Homo sapiens GRIA2 Glutamate receptor 2

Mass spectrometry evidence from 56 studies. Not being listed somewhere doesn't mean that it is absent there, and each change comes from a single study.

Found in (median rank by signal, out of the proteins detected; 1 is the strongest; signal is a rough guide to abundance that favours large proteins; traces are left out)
  prefrontal cortex [rank 310 of 5000 (2 studies, 290 to 340)]
  iPSC-derived cortical neurons [rank 390 of 4600 (1 study)]
  premotor cortex [rank 390 of 3700 (1 study)]
  dentate gyrus [rank 570 of 4900 (1 study)]
  CA1 region of hippocampus [rank 600 of 5300 (1 study)]
  perirhinal cortex [rank 590 of 4900 (1 study)]
  hippocampus [rank 560 of 4100 (4 studies, 480 to 860)]
  temporal cortex [rank 630 of 4800 (2 studies, 570 to 690)]
  cerebral cortex [rank 720 of 5500 (5 studies, 380 to 1700)]
  white matter [rank 630 of 4000 (2 studies, 500 to 760)]
  entorhinal cortex [rank 720 of 4800 (1 study)]
  temporal lobe [rank 850 of 3800 (1 study)]
  meninges [rank 940 of 2400 (1 study)]
  brain [rank 1300 of 4500 (4 studies, 920 to 2200)]
  occipital cortex [rank 1200 of 3800 (1 study)]
  motor cortex [rank 1200 of 3000 (1 study)]
  parietal cortex [rank 1300 of 3700 (1 study)]
  cerebellum [rank 1400 of 3700 (5 studies, 1000 to 1700)]
  Purkinje cells [rank 1400 of 3400 (1 study)]
  cerebellar cortex [rank 980 of 1500 (1 study)]
  substantia nigra [rank 1900 of 5000 (2 studies, 1700 to 2200)]
  right ventricle myocardium [rank 1400 of 2600 (1 study)]
  frontal cortex [rank 1800 of 3900 (4 studies, 510 to 3200)]
  olfactory bulb [rank 1800 of 3300 (1 study)]
  middle temporal gyrus [rank 1800 of 3200 (1 study)]
  sensorimotor cortex [rank 1900 of 3200 (1 study)]
  medulla oblongata [rank 1800 of 2900 (1 study)]
  iPSC-derived dopaminergic neurons [rank 3200 of 8800 (1 study)]
  COR-L24 cells [rank 3900 of 8500 (1 study)]
  high-grade glioma [rank 3000 of 4600 (1 study)]
  heart left ventricle [rank 3300 of 5500 (1 study)]
  LGG275 astrocytoma cells [rank 3300 of 5300 (1 study)]
  hippocampal graft (Homo sapiens with Mus musculus) [rank 4000 of 7600 (1 study)]
  medulloblastoma [rank 4100 of 8200 (1 study)]
  medulloblastoma tumor [rank 4200 of 8300 (1 study)]
  intestinal organoid monolayers (Homo sapiens with microbial community) [rank 3700 of 6300 (1 study)]
  cerebral organoids [rank 4100 of 7800 (1 study)]
  differentiated neural progenitor cells [rank 4100 of 5900 (1 study)]
  breast [rank 4900 of 7300 (1 study)]

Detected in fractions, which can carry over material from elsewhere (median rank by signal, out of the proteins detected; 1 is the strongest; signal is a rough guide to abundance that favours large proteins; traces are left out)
  cerebral cortex, synaptoneurosomes [rank 180 of 5400 (1 study)]
  angular gyrus, sarkosyl-insoluble fraction [rank 270 of 7500 (1 study)]
  angular gyrus, Sarkosyl-soluble fraction [rank 400 of 4000 (1 study)]
  cerebral cortex, insoluble fraction [rank 280 of 1200 (1 study)]
  cerebral cortex, sarkosyl-insoluble fraction [rank 540 of 1800 (1 study)]

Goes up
  cortical organoids (IDMA medium) vs undifferentiated iPSCs — 10-week cortical organoids differentiated from human induced pluripotent stem cells vs human induced pluripotent stem cells (UCLiOO017-A-1 line) — quantified only in IDMA organoid (n=3)
  cortical organoids (BrainPhys medium) vs undifferentiated iPSCs — 10-week cortical organoids differentiated from human induced pluripotent stem cells vs human induced pluripotent stem cells (UCLiOO017-A-1 line) — quantified only in BrainPhys organoid (n=3)
  Ngn2-induced neurons (18 days) vs hiPSCs — human hiPSC-derived Ngn2-induced neurons vs human hiPSCs — 26× (n=2)
  day 2 vs day 0 of neuronal differentiation — H9 human embryonic stem cells differentiating into induced neurons by NGN2 induction — 1.9× (n=2)
  day 4 vs day 0 of neuronal differentiation — H9 human embryonic stem cells differentiating into induced neurons by NGN2 induction — 2.5× (n=2)
  day 6 vs day 0 of neuronal differentiation — H9 human embryonic stem cells differentiating into induced neurons by NGN2 induction — 7.1× (n=2)
  day 8 vs day 0 of neuronal differentiation — H9 human embryonic stem cells differentiating into induced neurons by NGN2 induction — 12× (n=2); this study has 2 more such comparisons
  9 days of differentiation vs undifferentiated iPSCs — human iPSC-derived NGN2-induced glial-free excitatory neurons (igNeurons) differentiated from iPSCs — quantified only in Day 9 (n=3)
  day 15 vs day 9 of differentiation — human iPSC-derived NGN2-induced glial-free excitatory neurons (igNeurons) differentiated from iPSCs — 2× (n=3)
  day 40 neurons vs undifferentiated iPSCs — human iPSC-derived NGN2-induced glial-free excitatory neurons (igNeurons) differentiated from iPSCs — quantified only in Day 40 (n=3)
  day 10 of neuronal differentiation vs undifferentiated iPSCs — human KOLF2.1J iPSCs differentiated into neurons in culture — 1900× (n=5)
  day 14 of neuronal differentiation vs undifferentiated iPSCs — human KOLF2.1J iPSCs differentiated into neurons in culture — 480× (n=5)
  day 21 of neuronal differentiation vs undifferentiated iPSCs — human KOLF2.1J iPSCs differentiated into neurons in culture — 2300× (n=5)
  day 28 of neuronal differentiation vs undifferentiated iPSCs — human KOLF2.1J iPSCs differentiated into neurons in culture — 2400× (n=5)
  day 15 of differentiation vs day 0, wild type — human LUHMES cells differentiated towards neurons in culture — quantified only in WT day 15 (n=3)
  day 60 vs day 40 — intact dorsal forebrain-enriched telencephalic organoids grown from human H9 embryonic stem cells — 1.4× (n=3)
  day 90 vs day 60 — intact dorsal forebrain-enriched telencephalic organoids grown from human H9 embryonic stem cells — 1.8× (n=3)

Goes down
  semantic dementia vs non-demented controls — laser-microdissected grey matter of temporal cortex from human post-mortem brain — 1.7× (n=22)

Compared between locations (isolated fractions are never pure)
  density fraction 7 (mitochondria-enriched EVs) vs fraction 4 (endo-lysosomal-enriched EVs) — extracellular vesicles isolated by density gradient from postmortem brain tissue of individuals with Alzheimer's disease — 1.8× higher (n=8)
  density fraction 8 vs fraction 1 — extracellular vesicles isolated by density gradient from postmortem brain tissue of individuals with Alzheimer's disease — 2.1× higher (n=5)
  isolated cerebral vessels vs bulk cortical tissue — cortical brain tissue of healthy adult humans — 4× lower (n=4)
  white matter vs cortex in control brain — laser-microdissected formalin-fixed post-mortem human brain tissue — 23× lower (n=3)